Bacteroides thetaiotaomicron BT_0323 OMP_b-brl_2 domain-containing protein

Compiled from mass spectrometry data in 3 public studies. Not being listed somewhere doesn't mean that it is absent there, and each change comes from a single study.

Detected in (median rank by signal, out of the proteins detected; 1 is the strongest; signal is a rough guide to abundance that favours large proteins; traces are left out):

cultured cells; rank 1200 of 2200 (1 study)

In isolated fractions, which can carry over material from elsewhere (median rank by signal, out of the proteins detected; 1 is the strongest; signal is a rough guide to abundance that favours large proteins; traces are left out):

cultured cells, membranes; rank 240 of 3200 (1 study)
cultured cells, outer membrane vesicles; rank 150 of 760 (1 study)

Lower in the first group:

BT1221 (G6PDH) deletion vs wild type — whole cells of Bacteroides thetaiotaomicron VPI-5482 — 2.1x (n=6)
rokA (glucokinase) deletion vs wild type — whole cells of Bacteroides thetaiotaomicron VPI-5482 — 1.8x (n=5)
rokA deletion in ppGpp0 background vs ppGpp0 alone — whole cells of Bacteroides thetaiotaomicron VPI-5482 — 2.4x (n=6)